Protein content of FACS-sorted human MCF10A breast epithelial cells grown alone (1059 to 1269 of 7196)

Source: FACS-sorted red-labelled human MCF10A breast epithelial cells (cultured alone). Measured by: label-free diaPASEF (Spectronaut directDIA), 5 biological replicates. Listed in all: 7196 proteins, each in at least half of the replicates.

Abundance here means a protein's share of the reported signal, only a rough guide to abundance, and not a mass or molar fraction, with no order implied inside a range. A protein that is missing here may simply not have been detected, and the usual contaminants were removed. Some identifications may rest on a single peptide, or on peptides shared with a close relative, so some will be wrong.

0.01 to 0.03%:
  ABCB8
  ABCD3
  ACADSB
  ACOT9
  ALCAM
  ALDH18A1
  ALDH1L2
  ALG5
  ANXA8L1
  AP1G1
  AP2S1
  ASCC3
  ATL3
  ATP1B1
  ATP5ME
  ATP6V1E1
  C3
  CAPRIN1
  CARMIL2
  CARS2
  CAVIN2
  CD151
  CDC5L
  CEBPB
  CEBPZ
  CHORDC1
  CLTB
  CNP
  COL17A1
  CPD
  CRYBG1
  CSNK2B
  CTBP1
  CYRIB
  DCXR
  DDX47
  DNAJA1
  DNAJC11
  DPM1
  DPP3
  DYNC1I2
  DYNC1LI1
  ECHDC1
  EMG1
  EML2
  ERLIN2
  ERO1A
  ERP29
  FAR1
  FARSA
  FER1L4
  FKBP2
  FTH1
  FXR1
  GALE
  GFPT2
  GNAI2
  GNB1
  GPD1L
  GPS1
  GSS
  HACD3
  HADH
  HCFC1
  HM13
  HNRNPDL
  HRAS
  HSD17B10
  IDH3B
  IGF2BP2
  IMPA1
  IPO5
  IRF6
  ISOC1
  ITGA5
  JPT2
  KPNA6
  LIMA1
  LMAN2
  MAD2L1
  MAGOHB
  MAP2K1
  MCM2
  MCM4
  MCM6
  MESD
  MLEC
  MOGS
  MRPL16
  MRPL21
  MRPL22
  MRPL43
  MRPL47
  MRPS15
  MRPS34
  MRRF
  MTA2
  MYDGF
  MYO1C
  NAA10
  NCBP1
  NDRG1
  NDUFB3
  NDUFS5
  NIPSNAP1
  NLN
  NOC2L
  NPC2
  NR2C1
  NSUN2
  NTPCR
  NUDT5
  NUP214
  OCIAD2
  OXCT1
  PABPN1
  PAK2
  PC
  PDCD10
  PDHX
  PDLIM1
  PDLIM5
  PDS5A
  PFKL
  PGP
  PITRM1
  PKP2
  PKP3
  PMPCA
  PPAT
  PPP1R7
  PPP3CA
  PPP5C
  PRPF40A
  PSIP1
  PSMB5
  PSMD5
  PTGFRN
  PTPN11
  PWP1
  PWP2
  RAB11B
  RAB18
  RAB5C
  RABL3
  RAD50
  RALY
  RANGAP1
  RAP2B
  RBM39
  RCC1
  REEP5
  REXO2
  RPA1
  RPS6KA3
  RRP9
  SAE1
  SAFB
  SAR1A
  SBDS
  SCO2
  SEC11A
  SEC13
  SEC22B
  SEC63
  SF3A3
  SH3PXD2B
  SKIC8
  SLC16A1
  SLC30A1
  SLC38A1
  SMC1A
  SNCG
  SNRNP40
  SP100
  SPCS2
  SQSTM1
  SRI
  SRRT
  SRSF10
  SRSF5
  SSR4
  STK26
  STK3
  STT3B
  TAPBP
  TBL3
  TCEA1
  TIAL1
  TIMM44
  TIPRL
  TM9SF4
  TMEM97
  TNPO1
  TOMM20
  TSN
  TST
  TTC1
  TUBB3
  TUT4
  TXNRD1
  UBA2
  UBA6
  UBAP2L
  UMPS
  USP10
  VBP1
  WARS1
  WDR12
  WWC3
  XPO7